## Metabolites in small intestine contents of germ-free C57BL/6J mice (HILIC, negative mode) (1 to 181 of 363)

Male C57BL/6J mice raised germ-free were gavaged with sterile culture medium instead of bacteria. Two weeks later, contents of the small intestine (ileum) were collected and profiled by untargeted HILIC LC-MS in negative ion mode. These animals are the bacteria-free controls for mice colonized with the gut bacterium Eggerthella lenta.

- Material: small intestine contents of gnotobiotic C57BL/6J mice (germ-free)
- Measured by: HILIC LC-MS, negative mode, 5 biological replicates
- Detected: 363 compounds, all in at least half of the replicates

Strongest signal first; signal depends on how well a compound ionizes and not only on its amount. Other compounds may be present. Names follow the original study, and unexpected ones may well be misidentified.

| Rank | Name |
| --- | --- |
| 1 | Glutamic acid |
| 2 | Galactitol |
| 3 | Arginine |
| 4 | Threonine |
| 5 | Glutamine |
| 6 | Daidzein 4'-sulfate |
| 7 | Serine |
| 8 | Xanthine |
| 9 | Arabitol |
| 10 | Histidine |
| 11 | LPC 16:0 |
| 12 | Allantoin |
| 13 | Hypoxanthine |
| 14 | Aspartic acid |
| 15 | Uracil |
| 16 | LPE 18:1 |
| 17 | LPE 18:0 |
| 18 | Asparagine |
| 19 | Urocanic acid |
| 20 | Sulfoacetic acid |
| 21 | Taurine |
| 22 | LPC 18:1 |
| 23 | Isocitric acid lactone |
| 24 | Raffinose |
| 25 | Succinic acid |
| 26 | Phenylalanine |
| 27 | N-Acetylalanine |
| 28 | S-Sulfocysteine |
| 29 | LPC 18:0 |
| 30 | Uridine |
| 31 | LPE 16:0 |
| 32 | Ser-Val |
| 33 | 4-Hydroxybenzaldehyde |
| 34 | Lactic acid |
| 35 | Thymidine |
| 36 | LPC 18:2 |
| 37 | Asp-Glu |
| 38 | Malic acid |
| 39 | Stachyose |
| 40 | Phosphoric acid |
| 41 | Cholesterol sulfate |
| 42 | Leucine |
| 43 | Lysine |
| 44 | Pantothenic acid |
| 45 | Galactinol |
| 46 | Alanine |
| 47 | Inosine |
| 48 | LPE 18:2 |
| 49 | N-Acetylhistidine |
| 50 | Glucuronic acid |
| 51 | Baicalin |
| 52 | Val-Glu |
| 53 | Leucine or Isoleucine |
| 54 | N-Acetylmethionine |
| 55 | Val-Leu |
| 56 | Leu-Val |
| 57 | Asp-Lys |
| 58 | Methionine |
| 59 | Aspartyl-Leucine |
| 60 | N6-Acetyllysine |
| 61 | 2-Ketogluconic acid |
| 62 | gamma-Glutamylleucine |
| 63 | Asp-Asp |
| 64 | Asp-Phe |
| 65 | Isoleucine |
| 66 | Threonic acid |
| 67 | 2-Hydroxyquinoline |
| 68 | Val-Asp |
| 69 | Cystine |
| 70 | 2-Oxindole-3-acetic acid |
| 71 | 13-HODE |
| 72 | 2-Hydroxypalmitic acid |
| 73 | Ala-Thr |
| 74 | Azelaic acid |
| 75 | Methionyl-Valine |
| 76 | LPG 16:0 |
| 77 | Asp-Ala |
| 78 | Valyl-Valine |
| 79 | Daidzein |
| 80 | trans-4-Hydroxyproline |
| 81 | Creatinine |
| 82 | Asp-Gln |
| 83 | Val-Ser |
| 84 | His-Thr |
| 85 | gamma-Glutamylglutamic acid |
| 86 | Thr-Val |
| 87 | 4-Pyridoxic acid |
| 88 | Melezitose |
| 89 | Leu-Gln |
| 90 | Gly-Ile |
| 91 | Tryptophan |
| 92 | Tyr-Thr |
| 93 | Pseudouridine |
| 94 | Ala-Leu |
| 95 | N-Carboxyethyl-gamma-aminobutyric acid |
| 96 | Asparaginyl-Valine |
| 97 | Asp-Ser |
| 98 | Glutaric acid |
| 99 | Asp-Tyr |
| 100 | Leu-Ser |
| 101 | Asp-Arg |
| 102 | Thr-Thr |
| 103 | Mannose |
| 104 | Aspartyl-threonine |
| 105 | Methionine sulfoxide |
| 106 | Leu-Glu |
| 107 | Asp-Asn |
| 108 | LPC 16:1 |
| 109 | Gln-Val |
| 110 | Citrulline |
| 111 | Ile-Gly-Ile |
| 112 | Trehalose |
| 113 | gamma-Glutamylmethionine |
| 114 | Alanyl-isoleucine |
| 115 | Valyl-Threonine |
| 116 | Ala-Ala |
| 117 | Glucaric acid |
| 118 | Pro-Ile |
| 119 | Glycyl-Valine |
| 120 | Thr-Glu |
| 121 | Thr-Asp |
| 122 | Ser-Thr |
| 123 | Quinic acid |
| 124 | Glu-Leu |
| 125 | Glu-Ser |
| 126 | Glu-Lys |
| 127 | Isomaltose |
| 128 | Val-Gly-Val |
| 129 | 3-Hydroxybutyric acid |
| 130 | Leu-Thr |
| 131 | N-Acetylaspartylglutamic acid |
| 132 | gamma-Glutamylglutamine |
| 133 | Gly-Glu |
| 134 | Citric acid |
| 135 | 13-HOTrE |
| 136 | Alanyl-Glutamic acid |
| 137 | 1-Methylguanosine |
| 138 | Val-Tyr |
| 139 | Phenylalanyl-glutamic acid |
| 140 | 5-Hydroxy-3,4-dihydro-2(1H)-quinolinone |
| 141 | Phe-Asp |
| 142 | Deoxyuridine |
| 143 | 2-Hydroxyglutaric acid |
| 144 | Leu-Asp |
| 145 | N-Acetylvaline |
| 146 | Ala-Asp |
| 147 | Phe-Thr |
| 148 | N-Acetylmannosamine |
| 149 | N-Acetylglutamic acid |
| 150 | Ile-Lys |
| 151 | Glutamyl-Alanine |
| 152 | Sucrose |
| 153 | Tyr-Glu |
| 154 | Asp-Trp |
| 155 | Ferulic acid |
| 156 | N-Acetylserine |
| 157 | N2,N2-Dimethylguanosine |
| 158 | Gly-Asp |
| 159 | Tyr-Leu |
| 160 | Glu-Thr |
| 161 | Asp-Pro |
| 162 | Ser-Asp |
| 163 | LPC 20:1 |
| 164 | Pro-Thr |
| 165 | Prolylglycine |
| 166 | Gly-Gly |
| 167 | Suberic acid |
| 168 | Phe-Leu |
| 169 | Ser-Glu |
| 170 | 2'-Deoxycytidine |
| 171 | Asp-His |
| 172 | Aleuritic acid |
| 173 | Palatinose |
| 174 | LPE 16:1 |
| 175 | Gly-Thr |
| 176 | 14-HDoHE |
| 177 | Thr-Phe |
| 178 | Thr-Ala |
| 179 | Leu-Lys |
| 180 | LPE 20:1 |
| 181 | Ser-Met |

Free amino acids such as glutamate, arginine, threonine, glutamine and serine rank near the top, as expected for the small intestine, where dietary protein is digested and absorbed. Several plant-derived compounds, including daidzein 4'-sulfate, raffinose, stachyose and baicalin, most likely come from the soy- and plant-based chow. Many short peptides are present, consistent with ongoing protein digestion.